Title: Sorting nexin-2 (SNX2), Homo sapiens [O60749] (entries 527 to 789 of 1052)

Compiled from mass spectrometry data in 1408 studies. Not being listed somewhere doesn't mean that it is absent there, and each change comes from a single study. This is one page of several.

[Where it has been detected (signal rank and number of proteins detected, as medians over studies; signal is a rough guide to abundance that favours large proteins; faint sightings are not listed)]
pelvis bone marrow [no. 1400 of 5500 (1 study)]
MCF7 and T47D cells [no. 1700 of 7400 (1 study)]
HFFF-TERT fibroblasts (Homo sapiens with Human betaherpesvirus 5) [no. 1600 of 7000 (2 studies, 1000 to 2200)]
aortic valve [no. 1200 of 3800 (1 study)]
colorectal tumor [no. 1200 of 4000 (5 studies, 890 to 2100)]
MKN45 cells [no. 950 of 2400 (1 study)]
epidermis [no. 960 of 2400 (2 studies, 580 to 1300)]
H4 cells [no. 1400 of 5100 (1 study)]
keratinocytes [no. 1200 of 4100 (6 studies, 960 to 1500)]
PANC-1 and stellate cell co-culture [no. 910 of 2200 (1 study)]
oocytes [no. 850 of 1900 (1 study)]
MDA-MB-231 cells [no. 1300 of 4600 (36 studies, middle half 950 to 1500)]
H460 cells [no. 1600 of 6500 (1 study)]
differentiated neurons [no. 1100 of 3200 (1 study)]
EBC-1 cells [no. 1600 of 7100 (1 study)]
hTERT RPE-1 cells [no. 1600 of 7100 (3 studies, 1500 to 1700)]
cerebral cortex [no. 1400 of 5500 (5 studies, 890 to 2700)]
fibroblasts (Homo sapiens with Murine respirovirus) [no. 1700 of 7300 (1 study)]
frontal lobe [no. 1100 of 3000 (1 study)]
brainstem [no. 1200 of 4000 (1 study)]
HGEK-16 gingival keratinocytes [no. 1100 of 3100 (1 study)]
HFFF-TERT fibroblasts (Homo sapiens with Vaccinia virus) [no. 1600 of 6900 (2 studies, 1600 to 1700)]
gingival crevicular fluid (Homo sapiens with microbial community) [no. 970 of 2500 (1 study)]
A375R cells [no. 1500 of 5600 (1 study)]
pancreatic tumor epithelium [no. 1100 of 3200 (1 study)]
MKL-1 cells (Homo sapiens with Merkel cell polyomavirus) [no. 1200 of 3900 (1 study)]
NB4 cells [no. 1400 of 4900 (2 studies, 780 to 2000)]
BEAS-2B cells [no. 1400 of 5100 (2 studies, 940 to 1900)]
cardiac fibroblasts [no. 1100 of 3200 (2 studies, 1000 to 1200)]
RPMI-8226 cells [no. 1600 of 6200 (2 studies, 620 to 2500)]
left ventricle [no. 1400 of 5000 (3 studies, 1300 to 1700)]
perirhinal cortex [no. 1400 of 4900 (1 study)]
conventional CD4+ T cells [no. 1100 of 3000 (1 study)]
exocrine pancreas [no. 1500 of 5800 (2 studies, 1100 to 1900)]
medulloblastoma tumor [no. 1800 of 8300 (1 study)]
astrocytes [no. 1300 of 4000 (3 studies, 1000 to 1600)]
SH-SY5Y cells [no. 1700 of 7300 (14 studies, middle half 1400 to 2000)]
amnion [no. 920 of 2100 (1 study)]
NCI-H838 cells [no. 1100 of 3100 (1 study)]
pelvis [no. 1500 of 5400 (1 study)]
HMEC-1 cells [no. 1200 of 3300 (1 study)]
CD4+ T cells [no. 1800 of 7700 (3 studies, 910 to 3600)]
MDA-MB-231-LM2 cells [no. 1500 of 5600 (1 study)]
HGEK-16 gingival keratinocytes (Homo sapiens with Aggregatibacter aphrophilus) [no. 1200 of 3300 (1 study)]
aortic smooth muscle cells [no. 1500 of 5300 (1 study)]
interventricular septum [no. 1500 of 5400 (1 study)]
limbal epithelial stem cells [no. 1300 of 4100 (1 study)]
AC16 cells [no. 1600 of 6500 (2 studies, 960 to 2300)]
A431 cells [no. 1600 of 6200 (4 studies, 840 to 1800)]
iPSC-derived cardiomyocytes [no. 1400 of 4600 (8 studies, middle half 1000 to 1800)]
lung airway cells [no. 780 of 1500 (1 study)]
SCC61 cells [no. 1200 of 3300 (1 study)]
HFF-1 cells [no. 1400 of 4700 (4 studies, 1200 to 2600)]
testicular peritubular cells [no. 1000 of 2600 (2 studies, 670 to 1400)]
entorhinal cortex [no. 1400 of 4800 (1 study)]
MCF10A cells [no. 1400 of 4500 (10 studies, middle half 1300 to 1500)]
glomeruli [no. 820 of 1600 (3 studies, 340 to 980)]
olfactory mucosa [no. 1200 of 3300 (1 study)]
primary hepatocytes [no. 1500 of 5400 (2 studies, 1400 to 1600)]
enteroids [no. 1600 of 6300 (1 study)]
valve interstitial cells [no. 1800 of 7600 (1 study)]
MDA-MB-468 cells [no. 1500 of 5600 (5 studies, 960 to 1800)]
Tig120 fibroblasts [no. 1200 of 3500 (1 study)]
pancreatic cancer cell lines [no. 1200 of 3500 (1 study)]
HaCaT cells (Homo sapiens with Human alphaherpesvirus 1) [no. 1600 of 5800 (1 study)]
BT-474 cells [no. 1600 of 5800 (4 studies, 570 to 2000)]
epidermis of skin equivalent [no. 1300 of 3700 (1 study)]
cerebellum [no. 1300 of 3700 (5 studies, 1200 to 1900)]
Huh-7 Lunet cells [no. 1100 of 2700 (1 study)]
HCT-15 cells [no. 1600 of 5900 (2 studies, 680 to 2500)]
alveoli [no. 780 of 1400 (1 study)]
blood serum [no. 770 of 1300 (1 study)]
iPSC-derived midbrain dopaminergic neurons [no. 1700 of 6800 (2 studies, 1300 to 2200)]
lymph node perfusate [no. 810 of 1500 (1 study)]
internal thoracic artery endothelial cells [no. 1200 of 3000 (1 study)]
blood neutrophils [no. 1300 of 3900 (8 studies, middle half 1000 to 1400)]
GP2d cells [no. 1700 of 6200 (1 study)]
head and neck squamous cell carcinoma tumor [no. 2000 of 9200 (1 study)]
skin tumor [no. 1700 of 6500 (1 study)]
granulosa cells [no. 1400 of 4000 (4 studies, 920 to 1900)]
lung alveoli [no. 880 of 1700 (1 study)]
prostate [no. 1500 of 4700 (2 studies, 1200 to 1700)]
MDA-MB-415 cells [no. 1400 of 4000 (1 study)]
thyroid [no. 950 of 1900 (3 studies, 940 to 1400)]
RCC4 cells [no. 1700 of 6300 (1 study)]
MO3.13 cells [no. 1200 of 3200 (1 study)]
neuroepithelial stem cells [no. 1200 of 3200 (1 study)]
medulla oblongata [no. 1200 of 2900 (1 study)]
RC-K8 cells [no. 1900 of 7800 (1 study)]
SQ20B cells [no. 1200 of 3200 (1 study)]
NUGC-4 cells [no. 1000 of 2300 (1 study)]
HaCaT cells [no. 1700 of 5800 (5 studies, 1300 to 2100)]
AML blasts [no. 1600 of 5800 (2 studies, 1100 to 2200)]
iPSC-derived cardiomyocyte differentiation culture [no. 1400 of 4400 (1 study)]
SU-DIPGXIII cells [no. 1100 of 2600 (1 study)]
KG-1a cells [no. 1700 of 6000 (1 study)]
mature scar [no. 820 of 1400 (1 study)]
liver spheroids [no. 1700 of 5900 (1 study)]
WPMY-1 cells [no. 1200 of 3100 (1 study)]
RPTEC/TERT1 cells [no. 1300 of 3300 (2 studies, 1200 to 1300)]
bile duct [no. 1500 of 4600 (1 study)]
AsPC-1 cells [no. 1400 of 4000 (3 studies, 990 to 1400)]
urinary bladder [no. 1500 of 4600 (1 study)]
ventricular zone [no. 1100 of 2600 (1 study)]
left atrial appendage [no. 1000 of 2200 (1 study)]
myoblasts [no. 1100 of 2700 (2 studies, 920 to 1400)]
activated CD4+ T cells [no. 1300 of 3400 (1 study)]
NCI-H23 cells [no. 1600 of 5400 (2 studies, 900 to 2400)]
BJ fibroblasts [no. 1100 of 2500 (1 study)]
MelJuSo cells [no. 1600 of 5000 (2 studies, 1000 to 2100)]
alveolar type 2 epithelial cells [no. 1100 of 2600 (1 study)]
HK-2 cells [no. 1500 of 4600 (2 studies, 380 to 2600)]
occipital cortex [no. 1400 of 3800 (1 study)]
HL-60 cells [no. 1700 of 5500 (4 studies, 1200 to 3100)]
carotid artery [no. 1000 of 2200 (1 study)]
CCRF-CEM cells [no. 1400 of 3600 (1 study)]
HCA2 fibroblasts [no. 990 of 2000 (1 study)]
vertebra [no. 1700 of 5700 (1 study)]
KM12 cells [no. 1700 of 5500 (2 studies, 460 to 2900)]
HPAC cells [no. 1100 of 2400 (3 studies, 580 to 1400)]
RD cells (Homo sapiens with Enterovirus A71) [no. 1200 of 2600 (1 study)]
dorsolateral prefrontal cortex [no. 1200 of 2800 (1 study)]
JSQ-3 cells [no. 1300 of 3300 (1 study)]
KG-1 cells [no. 1800 of 6000 (1 study)]
NCI-H2030 cells [no. 1700 of 5600 (2 studies)]
premotor cortex [no. 1400 of 3700 (1 study)]
low-density neutrophils [no. 1300 of 3200 (1 study)]
pluripotent stem cell-derived neurons [no. 1500 of 4100 (1 study)]
SK-BR-3 cells [no. 1700 of 5600 (3 studies, 1700 to 1900)]
vertebra bone marrow [no. 1700 of 5400 (1 study)]
RD cells [no. 2000 of 7700 (2 studies, 1800 to 2200)]
A549-ACE2 cells (Homo sapiens with Severe acute respiratory syndrome-related coronavirus) [no. 1700 of 5700 (1 study)]
duodenum [no. 840 of 1300 (2 studies, 760 to 910)]
intestinal organoid monolayers (Homo sapiens with microbial community) [no. 1800 of 6300 (1 study)]
NLF cells [no. 1400 of 3600 (1 study)]
Burkitt lymphoma tumor [no. 1600 of 4900 (1 study)]
paraganglioma [no. 1400 of 3500 (1 study)]
LM2 cells [no. 2000 of 7400 (1 study)]
soleus muscle [no. 1600 of 4700 (2 studies, 1500 to 1700)]
iPSC-derived astrocytes [no. 1900 of 6800 (3 studies, 1100 to 2100)]
HPB-ALL cells [no. 1300 of 3200 (1 study)]
hepatocytes [no. 1400 of 3500 (7 studies, 1100 to 2700)]
KARPAS-45 cells [no. 1400 of 3400 (1 study)]
endometrium [no. 1500 of 4000 (1 study)]
bile [no. 1100 of 2000 (2 studies, 900 to 1200)]
A549 cells (Homo sapiens with Human adenovirus C serotype 5) [no. 1800 of 5600 (1 study)]
frontal cortex [no. 1500 of 3900 (4 studies, 1200 to 1800)]
CD8+ T cells [no. 1200 of 2600 (3 studies, 970 to 2000)]
intervertebral disc (Homo sapiens with Mycobacterium tuberculosis) [no. 870 of 1400 (1 study)]
NBL-S cells [no. 1500 of 3900 (1 study)]
Purkinje cells [no. 1400 of 3400 (1 study)]
proximal tubular epithelial cells [no. 1900 of 6400 (1 study)]
induced regulatory T cells [no. 1400 of 3500 (1 study)]
SeAx cells [no. 1400 of 3500 (1 study)]
neuroblastoma cells [no. 1200 of 2700 (2 studies, 1100 to 1400)]
A431/CCKBR cells [no. 1400 of 3500 (1 study)]
MOLT-16 cells [no. 1400 of 3400 (1 study)]
PL45 cells [no. 1200 of 2500 (1 study)]
bronchial epithelial cells (Homo sapiens with Severe acute respiratory syndrome coronavirus 2) [no. 1700 of 5400 (1 study)]
sperm [no. 1700 of 5000 (4 studies, 960 to 2500)]
OMM2.5 cells [no. 1400 of 3400 (1 study)]
HMy2.C1R cells [no. 2100 of 7700 (1 study)]
colon cancer cells [no. 1900 of 6100 (1 study)]
SUP-T1 cells [no. 1200 of 2700 (2 studies, 1100 to 1300)]
craniopharyngioma [no. 1400 of 3600 (1 study)]
intervertebral disc [no. 890 of 1400 (1 study)]
temporal artery [no. 1600 of 4200 (1 study)]
CD34+ bone marrow cells [no. 1500 of 4100 (1 study)]
HepAD38 cells [no. 1600 of 4400 (1 study)]
dentate gyrus [no. 1700 of 4900 (1 study)]
KYSE-270 cells [no. 2200 of 8300 (1 study)]
urothelial cells (Homo sapiens with BK polyomavirus) [no. 2100 of 7500 (1 study)]
pancreatic islets [no. 1600 of 4700 (3 studies, 1200 to 1700)]
C1R cells [no. 1100 of 2200 (1 study)]
trigeminal ganglion [no. 1200 of 2300 (1 study)]
HFF-1 cells (Homo sapiens with Monkeypox virus) [no. 1300 of 3000 (1 study)]
hepatocyte spheroids [no. 1400 of 3200 (3 studies, 1000 to 1400)]
skin organoid epidermis [no. 2000 of 7100 (1 study)]
colorectal cancer organoids [no. 1900 of 6200 (3 studies, 1300 to 2100)]
P12-ICHIKAWA cells [no. 1400 of 3300 (1 study)]
cardiac organoids [no. 1800 of 5200 (2 studies, 1700 to 1900)]
SUIT-2 cells [no. 1200 of 2300 (2 studies, 1100 to 1200)]
bronchial epithelial cells (Homo sapiens with Severe acute respiratory syndrome-related coronavirus) [no. 1800 of 5400 (1 study)]
SU.86.86 cells [no. 2200 of 7900 (1 study)]
SK-N-SH cells (Homo sapiens with Japanese encephalitis virus) [no. 1400 of 3200 (1 study)]
cervical squamous cell carcinoma cells [no. 2000 of 6300 (1 study)]
SK-N-SH cells (Homo sapiens with West Nile virus) [no. 1400 of 3200 (1 study)]
SiHa cells [no. 940 of 1400 (1 study)]
OE19 cells [no. 1400 of 3200 (1 study)]
QH cells [no. 1500 of 3500 (1 study)]
brain organoids (Homo sapiens with Oropouche virus) [no. 1800 of 5200 (1 study)]
uterine fluid [no. 1200 of 2400 (1 study)]
CFPAC-1 cells [no. 1200 of 2200 (2 studies, 1000 to 1400)]
LN-18 cells [no. 1200 of 2300 (1 study)]
WI-38 cells [no. 1300 of 2500 (1 study)]
urothelial cells [no. 2200 of 7500 (1 study)]
mural thrombus [no. 1100 of 1700 (1 study)]
MDA-MB-436 cells [no. 1000 of 1600 (1 study)]
dental pulp stem cells [no. 1700 of 4400 (1 study)]
trophectoderm stem cells [no. 1400 of 3000 (1 study)]
cytotrophoblast progenitor cells [no. 1400 of 2900 (1 study)]
skull [no. 1700 of 4200 (2 studies)]
cholangiocytes [no. 2200 of 7500 (1 study)]
myospheres [no. 1300 of 2500 (1 study)]
high-grade glioma [no. 1500 of 3500 (2 studies, 1000 to 2000)]
THP-1 macrophages (Homo sapiens with Vaccinia virus) [no. 2200 of 7200 (1 study)]
H1944 cells [no. 1300 of 2700 (1 study)]
LS174T cells [no. 1800 of 4700 (2 studies, 1400 to 2200)]
PEER cells [no. 1500 of 3400 (1 study)]
pancreatic stellate cells [no. 1700 of 4200 (1 study)]
pancreatic cancer cells [no. 2100 of 6300 (3 studies, 1100 to 2700)]
peripheral blood AML blasts [no. 1900 of 5500 (1 study)]
143B cells [no. 1800 of 4500 (1 study)]
type 2 skeletal muscle fibers [no. 1100 of 1900 (1 study)]
786-O cells [no. 1200 of 2200 (1 study)]
TIG-3 cells [no. 2200 of 6700 (1 study)]
seminal vesicle [no. 1100 of 1800 (1 study)]
LOUCY cells [no. 1600 of 3600 (1 study)]
glomerulus [no. 1100 of 1900 (3 studies, 790 to 1400)]
skeletal muscle [no. 1500 of 3200 (7 studies, 980 to 2600)]
SK-N-SH cells [no. 1500 of 3300 (1 study)]
anterior lens capsule [no. 2000 of 5500 (1 study)]
RT-112 cells [no. 1400 of 2600 (2 studies, 910 to 1800)]
sputum [no. 1200 of 1800 (1 study)]
ReN-derived astrocytes [no. 1300 of 2300 (1 study)]
BT12 cells [no. 1300 of 2400 (1 study)]
low-grade serous ovarian cancer cells [no. 1600 of 3400 (1 study)]
HPDE cells [no. 1400 of 2500 (1 study)]
intestine [no. 1400 of 2600 (1 study)]
meninges [no. 1400 of 2800 (2 studies, 1400 to 1500)]
MOLT-4 cells [no. 2000 of 5600 (2 studies, 2000 to 2100)]
renal proximal tubular epithelial cells [no. 2400 of 7500 (1 study)]
HepaRG cells [no. 1300 of 2200 (2 studies, 1300 to 1400)]
AMO-1 cells [no. 1700 of 3900 (2 studies, 1300 to 2200)]
renal proximal tubular epithelial cells (Homo sapiens with BK polyomavirus) [no. 2400 of 7500 (1 study)]
fibroblasts [no. 2300 of 6800 (5 studies, 1600 to 2500)]
SW1990 cells [no. 2300 of 7000 (1 study)]
thymus [no. 1600 of 3100 (1 study)]
cardiac microtissue [no. 1600 of 3300 (1 study)]
adipose-derived stem cells [no. 1600 of 3100 (1 study)]
motor cortex [no. 1600 of 3000 (1 study)]
parietal cortex [no. 1700 of 3700 (1 study)]
NCI-H292 cells [no. 1300 of 2000 (1 study)]
H1792 cells [no. 1500 of 2900 (1 study)]
epithelial cells [no. 1500 of 2900 (1 study)]
iPSC-derived endothelial cells [no. 2400 of 6700 (1 study)]
Hs 766T cells [no. 1400 of 2400 (2 studies, 1400 to 1500)]
occipital artery [no. 1900 of 4200 (1 study)]
OE33 cells [no. 2000 of 4600 (2 studies, 1900 to 2100)]
bronchial epithelial cells [no. 1800 of 3700 (3 studies, 1100 to 1800)]
C-28/I2 cells [no. 1800 of 3800 (1 study)]
HSMM-C3 cells [no. 1900 of 4100 (1 study)]
cortical plate [no. 1500 of 2600 (1 study)]
blood [no. 1800 of 3400 (1 study)]
RPE1 cells [no. 2000 of 4600 (3 studies, 800 to 2300)]
tumor pericytes [no. 2300 of 5600 (1 study)]
WaGa cells (Homo sapiens with Merkel cell polyomavirus) [no. 2000 of 4200 (1 study)]
left ventricle myocardium [no. 1600 of 2700 (1 study)]
1BR3-hTERT cells [no. 2700 of 7400 (1 study)]
CD8+ T cell clones [no. 1700 of 2800 (1 study)]
organotypic epidermis [no. 2600 of 6700 (1 study)]
HSB-2 cells [no. 1800 of 3300 (1 study)]
K029A cells [no. 2500 of 6600 (1 study)]